## SUCLG1 Succinate--CoA ligase [ADP/GDP-forming] subunit alpha, mitochondrial, Sus scrofa [O19069]

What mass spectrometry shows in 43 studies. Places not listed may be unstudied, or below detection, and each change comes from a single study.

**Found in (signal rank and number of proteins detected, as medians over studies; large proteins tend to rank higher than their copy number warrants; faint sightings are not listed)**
left ventricle | rank 170 of 5000 (1 study)
right ventricle | rank 180 of 5000 (1 study)
left atrium | rank 210 of 5200 (1 study)
right atrium | rank 220 of 5200 (1 study)
cerebral cortex | rank 210 of 4600 (1 study)
liver | rank 220 of 3700 (2 studies, 140 to 300)
heart left ventricle | rank 180 of 2400 (2 studies, 180 to 190)
caudate nucleus | rank 270 of 5100 (1 study)
glomerulus | rank 150 of 1400 (1 study)
sperm | rank 180 of 1700 (1 study)
heart | rank 180 of 1700 (3 studies, 110 to 210)
pancreas | rank 360 of 6500 (2 studies, 250 to 460)
IPEC-J2 cells | rank 260 of 2000 (1 study)
pancreatic ductal organoids | rank 540 of 8300 (1 study)
skeletal muscle | rank 250 of 1800 (4 studies, 180 to 380)
heart | rank 220 of 1400 (1 study)
IPEC-J2 cells (Sus scrofa with Salmonella enterica) | rank 270 of 2100 (1 study)
retina | rank 170 of 650 (1 study)
oocytes | rank 290 of 1700 (1 study)
skeletal muscle (thigh) | rank 300 of 1700 (1 study)
cecum | rank 430 of 3500 (1 study)
sperm | rank 290 of 1500 (2 studies, 240 to 330)
vocal fold | rank 300 of 1600 (1 study)
longissimus dorsi muscle | rank 580 of 5100 (1 study)
liver | rank 330 of 1500 (1 study)
kidney | rank 500 of 3300 (1 study)
stomach pylorus | rank 480 of 3000 (1 study)
skeletal muscle (upper arm) | rank 350 of 1600 (1 study)
peripheral blood mononuclear cells | rank 470 of 2800 (1 study)
anterior pituitary cells | rank 730 of 6400 (1 study)
triceps brachii muscle | rank 280 of 950 (1 study)
distal colon | rank 530 of 3200 (1 study)
biceps femoris muscle | rank 290 of 910 (1 study)
jejunum | rank 360 of 1300 (1 study)
jejunum | rank 610 of 3500 (1 study)
ileum | rank 600 of 3300 (1 study)
airway leukocytes | rank 520 of 2400 (1 study)
proximal colon | rank 650 of 3500 (1 study)
pituitary gland | rank 910 of 6400 (1 study)
duodenum | rank 700 of 3500 (1 study)
adenohypophysis | rank 620 of 2600 (1 study)
breast | rank 600 of 2200 (1 study)
muscle satellite cells | rank 660 of 2700 (1 study)
artery | rank 600 of 2100 (1 study)
lung lower lobe | rank 760 of 3200 (1 study)
lung | rank 880 of 4200 (2 studies, 870 to 890)
lung | rank 940 of 4600 (1 study)
jejunum (Sus scrofa domesticus with Porcine epidemic diarrhea virus) | rank 500 of 1300 (1 study)
lung upper lobe | rank 770 of 2900 (1 study)
granulosa cells | rank 900 of 3700 (2 studies, 380 to 1400)
bladder urothelium | rank 330 of 490 (1 study)
small intestine submucosa | rank 570 of 1300 (1 study)
endometrium | rank 1500 of 5100 (1 study)
stomach fundus | rank 1200 of 2400 (1 study)
fermented sausage (Sus scrofa with Lactococcus lactis) | rank 1100 of 1900 (1 study)

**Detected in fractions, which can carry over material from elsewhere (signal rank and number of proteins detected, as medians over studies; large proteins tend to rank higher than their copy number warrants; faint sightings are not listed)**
breast, decellularized extracellular matrix | rank 140 of 1300 (1 study)
liver, cytosol | rank 150 of 1300 (1 study)
kidney, cytosol | rank 190 of 1600 (1 study)
stomach, extracellular matrix | rank 130 of 560 (1 study)
artery, decellularized extracellular matrix | rank 600 of 2400 (1 study)

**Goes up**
antioxidant supplementation vs none, both on mycotoxin-contaminated diet — cytosolic fraction of kidney from weaned piglets — 1.6× (n=4)

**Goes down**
PEDV infection vs uninfected control — jejunum of 7-day-old piglets — 1.6× (n=7)
DMD exon 52 deletion vs wild type, younger than 1 week — skeletal muscle of domestic pigs — 2.5× (n=4)
Duchenne muscular dystrophy model (DMD exon 52 deletion) vs wild type — skeletal muscle (tibialis cranialis) of 3.5-month-old pigs — 2.1× (n=3)